# bfr-I Bacterioferritin, Pseudomonas putida [Q88QK8]

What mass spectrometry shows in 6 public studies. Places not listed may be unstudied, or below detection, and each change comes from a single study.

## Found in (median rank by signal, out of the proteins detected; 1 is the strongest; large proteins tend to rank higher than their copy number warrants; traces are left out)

cultured cells; #570 of 2100 (6 studies, 230 to 980)

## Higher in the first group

Pseudomonas putida KT2440 strain HGL0640 cultured in M9 glucose medium | isoprenol vs no isoprenol | 4.3x (n=3)

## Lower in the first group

engineered Pseudomonas putida KT2440 strain grown in M9 minimal medium | p-coumarate added to D-alanine and L-malate vs D-alanine and L-malate alone | 2x (n=3)
Pseudomonas putida KT2440 engineered strains for isoprenol production | CRISPRi array targeting PP_0368, PP_0528, PP_0751, PP_0815 vs control strain | 1.5x (n=3)